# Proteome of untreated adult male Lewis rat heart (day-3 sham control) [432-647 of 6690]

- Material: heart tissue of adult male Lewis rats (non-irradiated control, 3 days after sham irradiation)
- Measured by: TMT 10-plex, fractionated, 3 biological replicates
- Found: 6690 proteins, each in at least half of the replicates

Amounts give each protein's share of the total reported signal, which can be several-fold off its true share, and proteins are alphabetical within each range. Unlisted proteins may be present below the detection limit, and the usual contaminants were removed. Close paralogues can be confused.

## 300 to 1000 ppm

| gene name | protein id | description |
| --- | --- | --- |
| Adssl1 | M0R629 | Adenylosuccinate synthetase isozyme 1 |
| Ahcy | P10760 | Adenosylhomocysteinase |
| Ak3 | Q6P2A5 | GTP:AMP phosphotransferase AK3, mitochondrial |
| Akap9 | A0A0G2K548 | A-kinase-anchoring protein 9 |
| Ank3 | A0A0G2K1Q7 | Ankyrin-3 |
| Ap2a1 | D3ZUY8 | AP-2 complex subunit alpha |
| Ap2b1 | P62944 | AP-2 complex subunit beta |
| Apoa4 | P02651 | Apolipoprotein A-IV |
| Atad1 | Q505J9 | Outer mitochondrial transmembrane helix translocase |
| Atad3a | Q3KRE0 | ATPase family AAA domain-containing protein 3A |
| Auh | F1LU71 | Methylglutaconyl-CoA hydratase, mitochondrial |
| Bcam | Q9ESS6 | Basal cell adhesion molecule |
| Bcap31 | Q6AY58 | B-cell receptor-associated protein 31 |
| Bcat2 | O35854 | Branched-chain-amino-acid aminotransferase, mitochondrial |
| Bsg | P26453 | Basigin |
| Cand1 | P97536 | Cullin-associated NEDD8-dissociated protein 1 |
| Capza2 | Q3T1K5 | F-actin-capping protein subunit alpha-2 |
| Cat | P04762 | Catalase |
| Cavin4 | B1PRL5 | Caveolae-associated protein 4 |
| Cct3 | Q6P502 | T-complex protein 1 subunit gamma |
| Cct4 | Q7TPB1 | T-complex protein 1 subunit delta |
| Cct7 | D4AC23 | Chaperonin-containing TCP1 subunit 7 |
| Cdh13 | Q8R490 | Cadherin 13 |
| Cfh | Q91YB6 | Complement inhibitory factor H |
| Cfl2 | M0RC65 | Cofilin 2 |
| Clip1 | A0A0G2K681 | CAP-Gly domain-containing linker protein 1 |
| Clybl | Q5I0K3 | Citramalyl-CoA lyase, mitochondrial |
| Copa | G3V6T1 | Coatomer subunit alpha |
| Coq5 | Q4G064 | 2-methoxy-6-polyprenyl-1,4-benzoquinol methylase, mitochondrial |
| Coq9 | Q68FT1 | Ubiquinone biosynthesis protein COQ9, mitochondrial |
| Cp | A0A0G2K9I6 | Ceruloplasmin |
| Ctnnb1 | Q9WU82 | Catenin beta-1 |
| Ctsd | Q6P6T6 | Cathepsin D |
| Cyb5r3 | P20070 | NADH-cytochrome b5 reductase 3 |
| Dctn1 | D4A8U7 | Dynactin 1, isoform CRA_a |
| Ddx1 | Q641Y8 | ATP-dependent RNA helicase DDX1 |
| Dhrs4 | Q8VID1 | Dehydrogenase/reductase SDR family member 4 |
| Dnaja3 | A0A0G2K5E4 | DnaJ heat shock protein family (Hsp40) member A3 |
| Dpysl2 | P47942 | Dihydropyrimidinase-related protein 2 |
| Dsg2 | F1LYX9 | Desmoglein 2 |
| Eef1d | Q68FR9 | Elongation factor 1-delta |
| Eif4a2 | Q5RKI1 | Eukaryotic initiation factor 4A-II |
| Eif5a | Q3T1J1 | Eukaryotic translation initiation factor 5A-1 |
| Eml1 | Q4V8C3 | Echinoderm microtubule-associated protein-like 1 |
| Epb41l2 | D3ZM69 | Erythrocyte membrane protein band 4.1-like 2 |
| Etl4 | M0R5H1 | Enhancer trap locus 4 |
| Fhl1 | Q6P792 | Four and a half LIM domains 1 |
| Gpd1 | O35077 | Glycerol-3-phosphate dehydrogenase [NAD(+)], cytoplasmic |
| Gpd2 | P35571 | Glycerol-3-phosphate dehydrogenase, mitochondrial |
| Gpx1 | P04041 | Glutathione peroxidase 1 |
| H1-4 | P15865 | Histone H1.4 |
| Hibadh | P29266 | 3-hydroxyisobutyrate dehydrogenase, mitochondrial |
| Hnrnpu | Q6IMY8 | Heterogeneous nuclear ribonucleoprotein U |
| Hsd17b4 | P97852 | Peroxisomal multifunctional enzyme type 2 |
| Hsp90aa1 | P82995 | Heat shock protein HSP 90-alpha |
| Hspa1a | P0DMW0 | Heat shock 70 kDa protein 1A |
| Hspb1 | P42930 | Heat shock protein beta-1 |
| Ilk | Q99J82 | Scaffold protein ILK |
| Itga7 | Q63258 | Integrin alpha-7 |
| L2hgdh | D3ZVS2 | L-2-hydroxyglutarate dehydrogenase |
| Limch1 | F1M392 | LIM and calponin homology domains 1 |
| LOC100911576 | A0A0G2K7B3 | Heterogeneous nuclear ribonucleoproteins C1/C2-like |
| LOC134480898 | A0A0G2K7M1 | Glyceraldehyde-3-phosphate dehydrogenase |
| Matr3 | A0A0G2JSR7 | Matrin-3 |
| Mfn1 | Q8R4Z9 | Mitofusin-1 |
| Mlycd | Q920F5 | Malonyl-CoA decarboxylase, mitochondrial |
| Mtch2 | B0BN52 | Mitochondrial carrier 2 |
| Mthfd1 | G3V6S5 | C-1-tetrahydrofolate synthase, cytoplasmic |
| Mtx2 | Q5U1Z9 | Metaxin 2 |
| Mvp | A0A140TAE0 | Major vault protein |
| Mypn | D4A7X7 | Myopalladin |
| Naa15 | D3ZD89 | N(alpha)-acetyltransferase 15, NatA auxiliary subunit |
| Nampt | A0A0G2K0I3 | Nicotinamide phosphoribosyltransferase |
| Ndufb3 | D4A4P3 | NADH:ubiquinone oxidoreductase subunit B3 |
| Ndufb4 | F1LPG5 | NADH:ubiquinone oxidoreductase subunit B4 |
| Ndufb9 | B2RYW3 | NADH dehydrogenase (Ubiquinone) 1 beta subcomplex, 9 |
| Ndufs5 | B5DEL8 | NADH dehydrogenase (Ubiquinone) Fe-S protein 5 |
| O55211 | O55211 | Ribosomal protein S2 |
| P97851 | P97851 | Titin protein homolog |
| Parp1 | P27008 | Poly [ADP-ribose] polymerase 1 |
| Pbxip1 | A2VD12 | Pre-B-cell leukemia transcription factor-interacting protein 1 |
| Pdlim1 | P52944 | PDZ and LIM domain protein 1 |
| Pdpr | D3ZXA6 | Pyruvate dehydrogenase phosphatase regulatory subunit |
| Pebp1 | P31044 | Phosphatidylethanolamine-binding protein 1 |
| Pfn1 | P62963 | Profilin-1 |
| Pmpca | P20069 | Mitochondrial-processing peptidase subunit alpha |
| Pnpt1 | G3V6G7 | Polyribonucleotide nucleotidyltransferase 1 |
| Ppa2 | D4A830 | Pyrophosphatase (inorganic) 2 |
| Ppib | P24368 | Peptidyl-prolyl cis-trans isomerase B |
| Ppif | P29117 | Peptidyl-prolyl cis-trans isomerase F, mitochondrial |
| Prdx2 | A0A0G2JSH9 | Peroxiredoxin-2 |
| Prkaca | A1L1M0 | Protein kinase, cAMP-dependent, catalytic, alpha |
| Psmc3 | Q6P6U2 | 26S proteasome regulatory subunit 6A |
| Psmd1 | G3V8B6 | 26S proteasome non-ATPase regulatory subunit 1 |
| Psmd3 | Q5U2S7 | Proteasome (Prosome, macropain) 26S subunit, non-ATPase, 3 |
| Psme1 | Q6P9V7 | Proteasome (Prosome, macropain) activator subunit 1 |
| Pyroxd2 | Q68FT3 | Pyridine nucleotide-disulfide oxidoreductase domain-containing protein 2 |
| Ranbp2 | M0R3M4 | RAN-binding protein 2 |
| Rars1 | P40329 | Arginine--tRNA ligase, cytoplasmic |
| Rbmx | Q4V898 | RNA-binding motif protein, X chromosome |
| Reep5 | B2RZ37 | Receptor expression-enhancing protein 5 |
| Rmdn1 | Q4G069 | Regulator of microtubule dynamics protein 1 |
| Rpl4 | Q6P3V9 | 60S ribosomal protein L4 |
| Rpl5 | P09895 | Large ribosomal subunit protein uL18 |
| Rplp0 | P19945 | Large ribosomal subunit protein uL10 |
| Rpn1 | Q6P7A7 | Dolichyl-diphosphooligosaccharide--protein glycosyltransferase subunit 1 |
| Rps9 | P29314 | Small ribosomal subunit protein uS4 |
| Rtn4ip1 | B2GUZ6 | Reticulon 4-interacting protein 1 |
| Scp2 | P11915 | Sterol carrier protein 2 |
| Sec31a | Q9Z2Q1 | Protein transport protein Sec31A |
| Serpina3k | P05545 | Serine protease inhibitor A3K |
| Slc16a1 | P53987 | Monocarboxylate transporter 1 |
| Slc25a31 | D3ZB81 | Solute carrier family 25 member 31 |
| Slc8a1 | Q01728 | Sodium/calcium exchanger 1 |
| Snd1 | Q66X93 | Staphylococcal nuclease domain-containing protein 1 |
| Snrnp200 | F1LNJ2 | U5 small nuclear ribonucleoprotein 200 kDa helicase |
| Tcp1 | P28480 | T-complex protein 1 subunit alpha |
| Tfrc | Q99376 | Transferrin receptor protein 1 |
| Tpm2 | P58775 | Tropomyosin beta chain |
| Tpr | F1MA98 | Nucleoprotein TPR |
| Txnrd2 | Q9Z0J5 | Thioredoxin reductase 2, mitochondrial |
| Uqcr10 | B2RYX1 | LOC685322 protein |
| Usp9x | D3ZC84 | Ubiquitin specific peptidase 9, X chromosome (Predicted) |
| Vapa | Q9Z270 | Vesicle-associated membrane protein-associated protein A |
| Vps13c | D4A4K4 | Vacuolar protein sorting 13 homolog C |
| Ywhah | P68511 | 14-3-3 protein eta |
| Ywhaz | A0A0G2JV65 | 14-3-3 protein zeta/delta |

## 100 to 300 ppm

| gene | accession | description |
| --- | --- | --- |
| Abca8a | D3ZCF8 | ATP-binding cassette, subfamily A (ABC1), member 8a |
| Abcb7 | Q704E8 | Iron-sulfur clusters transporter ABCB7, mitochondrial |
| Abcb8 | Q5RKI8 | Mitochondrial potassium channel ATP-binding subunit |
| Acad8 | M0RDK9 | Acyl-CoA dehydrogenase family, member 8 |
| Acot9 | Q5U2X8 | Acyl-CoA thioesterase 9 |
| Actr3 | A0A0G2K1C0 | Actin-related protein 3 |
| Adh5 | P12711 | Alcohol dehydrogenase class-3 |
| Anxa4 | Q5U362 | Annexin |
| Atp5f1d | G3V7Y3 | ATP synthase subunit delta, mitochondrial |
| Atp5if1 | Q03344 | ATPase inhibitor, mitochondrial |
| ATP8 | Q5UAJ5 | ATP synthase protein 8 |
| Bckdhb | A0A0A0MXW1 | 2-oxoisovalerate dehydrogenase subunit beta, mitochondrial |
| C9 | Q62930 | Complement component C9 |
| Calu | G3V6S3 | Calumenin |
| Cand2 | D4AAI5 | Cullin-associated NEDD8-dissociated protein 2 |
| Cap2 | P52481 | Adenylyl cyclase-associated protein 2 |
| Cbr1 | P47727 | Carbonyl reductase [NADPH] 1 |
| Ccdc51 | A0A0H2UHS3 | Coiled-coil domain-containing protein 51 |
| Cct6a | Q3MHS9 | Chaperonin containing Tcp1, subunit 6A (Zeta 1) |
| Col14a1 | D3ZZT9 | Collagen type XIV alpha 1 chain |
| Coq7 | Q63619 | NADPH-dependent 3-demethoxyubiquinone 3-hydroxylase, mitochondrial |
| Cox7a2l | B2RYT5 | Cox7a2l protein |
| Cpt1a | P32198 | Carnitine O-palmitoyltransferase 1, liver isoform |
| Dag1 | F1M8K0 | Dystroglycan 1 |
| Dctn2 | A0A0G2JUC7 | Dynactin subunit 2 |
| Dnajc11 | B1WBY5 | DnaJ (Hsp40) homolog, subfamily C, member 11 |
| Dpp4 | A0A0G2JTX5 | Dipeptidyl peptidase 4 |
| Dtna | D4A772 | Dystrobrevin |
| E0A3N4 | E0A3N4 | Serpina3n-like protein |
| Eef1a1 | P62630 | Elongation factor 1-alpha 1 |
| Eif2s1 | P68101 | Eukaryotic translation initiation factor 2 subunit 1 |
| Eif3c | B5DFC8 | Eukaryotic translation initiation factor 3 subunit C |
| Fyco1 | D3Z9D2 | FYVE and coiled-coil domain containing 1 (Predicted) |
| Gapdh | E9PTV9 | Glyceraldehyde-3-phosphate dehydrogenase |
| Gars1 | Q5I0G4 | Glycine--tRNA ligase |
| Gcn1l1 | F1LRI5 | GCN1 eIF2 alpha kinase activator-like 1 |
| Gda | Q9JKB7 | Guanine deaminase |
| Gk | Q63060 | Glycerol kinase |
| Gnai2 | Q45QN0 | Guanine nucleotide binding protein alpha inhibiting 2 |
| Golga4 | A0A0G2JUE4 | Golgin subfamily A member 4 |
| Gpd1l | D3ZAP9 | Glycerol-3-phosphate dehydrogenase |
| Grpel1 | P97576 | GrpE protein homolog 1, mitochondrial |
| H1-0 | P43278 | Histone H1.0 |
| Hccs | D3ZL85 | Cytochrome c heme lyase |
| Hnrnpa3 | Q6URK4 | Heterogeneous nuclear ribonucleoprotein A3 |
| Hprt1 | P27605 | Hypoxanthine-guanine phosphoribosyltransferase |
| Hspb6 | P97541 | Heat shock protein beta-6 |
| Hspb8 | Q9EPX0 | Heat shock protein beta-8 |
| Hyou1 | Q6P136 | Hyou1 protein |
| Iars | F1LS86 | Isoleucine-tRNA synthetase (Predicted) |
| Idh1 | P41562 | Isocitrate dehydrogenase [NADP] cytoplasmic |
| Igf2r | G3V824 | Insulin-like growth factor 2 receptor |
| Klhl41 | Q9ER30 | Kelch-like protein 41 |
| Kyat3 | Q58FK9 | Kynurenine--oxoglutarate transaminase 3 |
| Lap3 | Q68FS4 | Cytosol aminopeptidase |
| Lims1 | C0KUC6 | LIM and senescent cell antigen-like-containing domain protein |
| Lman1 | A0A0G2JXC1 | Protein ERGIC-53 |
| LOC108348074 | F1LPD0 | Collagen alpha-1(XV) chain-like |
| Map1b | P15205 | Microtubule-associated protein 1B |
| Mpc1 | P63031 | Mitochondrial pyruvate carrier 1 |
| Nit2 | Q497B0 | Omega-amidase NIT2 |
| Numa1 | F7FF45 | Nuclear mitotic apparatus protein 1 |
| Ola1 | A0JPJ7 | Obg-like ATPase 1 |
| Pafah1b1 | P63004 | Platelet-activating factor acetylhydrolase IB subunit alpha |
| Pln | P61016 | Phospholamban |
| Por | P00388 | NADPH--cytochrome P450 reductase |
| Ppp1r3a | D3ZM60 | Protein phosphatase 1, regulatory subunit 3A |
| Prkar2a | P12368 | cAMP-dependent protein kinase type II-alpha regulatory subunit |
| Prpf8 | G3V6H2 | Pre-mRNA processing factor 8, isoform CRA_a |
| Psmc1 | P62193 | 26S proteasome regulatory subunit 4 |
| Rab2a | P05712 | Ras-related protein Rab-2A |
| Rack1 | P63245 | Small ribosomal subunit protein RACK1 |
| RGD1564606 | F1LT35 | Similar to 60S ribosomal protein L23a |
| Rlc-a | P13832 | Myosin regulatory light chain RLC-A |
| Rpl13 | P41123 | Large ribosomal subunit protein eL13 |
| Rpl17 | P24049 | Large ribosomal subunit protein uL22 |
| Rps19l2 | A0A0H2UI38 | Ribosomal protein S19 |
| Rps6 | P62755 | Small ribosomal subunit protein eS6 |
| Rtcb | Q6AYT3 | RNA-splicing ligase RtcB homolog |
| Sfpq | Q4KM71 | Splicing factor proline/glutamine rich (Polypyrimidine tract binding protein associated) |
| Snta1 | B5DFL0 | Snta1 protein |
| St13 | P50503 | Hsc70-interacting protein |
| Syne1 | Q8VHJ9 | Nesprin-1 |
| Tomm40 | G3V8F5 | Mitochondrial import receptor subunit TOM40 homolog |
| Top2b | Q14TE9 | DNA topoisomerase 2 |
| Uqcrq | Q7TQ16 | Cytochrome b-c1 complex subunit 8 |
| Usp24 | F1LSM0 | Ubiquitin-specific peptidase 24 |
| Vwa8 | A0A0G2K3W1 | von Willebrand factor A domain-containing 8 |
| Xdh | F1LQS6 | Xanthine dehydrogenase/oxidase |